Title: Uridine 5'-monophosphate synthase (UMPS), Sus scrofa

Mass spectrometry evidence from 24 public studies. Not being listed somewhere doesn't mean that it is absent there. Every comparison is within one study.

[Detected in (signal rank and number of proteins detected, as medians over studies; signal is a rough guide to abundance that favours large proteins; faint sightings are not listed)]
* peripheral blood mononuclear cells; #360 of 2800 (1 study)
* granulosa cells; #890 of 4300 (1 study)
* liver; #960 of 3700 (2 studies, 880 to 1000)
* pancreatic ductal organoids; #1400 of 8300 (1 study)
* pancreas; #1300 of 6500 (2 studies, 1200 to 1400)
* pituitary gland; #1300 of 6400 (1 study)
* kidney; #920 of 3300 (1 study)
* lung; #960 of 2800 (2 studies, 360 to 1600)
* anterior pituitary cells; #1500 of 6400 (1 study)
* lung lower lobe; #1200 of 3200 (1 study)
* jejunum; #750 of 1300 (1 study)
* jejunum (Sus scrofa domesticus with Porcine epidemic diarrhea virus); #780 of 1300 (1 study)
* lung upper lobe; #1300 of 2900 (1 study)
* caudate nucleus; #1700 of 5100 (1 study)
* cerebral cortex; #1600 of 4600 (1 study)
* right ventricle; #1700 of 5000 (1 study)
* airway leukocytes; #1200 of 2400 (1 study)
* right atrium; #1700 of 5200 (1 study)
* left atrium; #1800 of 5200 (1 study)
* left ventricle; #1700 of 5000 (1 study)
* artery; #1200 of 2100 (1 study)
* longissimus dorsi muscle; #1900 of 5100 (1 study)
* endometrium; #2000 of 5100 (1 study)
* lung; #1900 of 4200 (2 studies, 1400 to 2300)
* heart left ventricle; #1700 of 3500 (1 study)
* jejunum; #1800 of 3500 (1 study)
* cecum; #1800 of 3500 (1 study)
* IPEC-J2 cells; #1400 of 2000 (1 study)
* IPEC-J2 cells (Sus scrofa with Salmonella enterica); #1400 of 2100 (1 study)
* stomach pylorus; #1700 of 3000 (1 study)
* distal colon; #1900 of 3200 (1 study)
* proximal colon; #2000 of 3500 (1 study)

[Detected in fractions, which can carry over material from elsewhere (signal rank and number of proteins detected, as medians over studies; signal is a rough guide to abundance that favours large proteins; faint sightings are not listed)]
* breast, decellularized extracellular matrix; #280 of 1300 (1 study)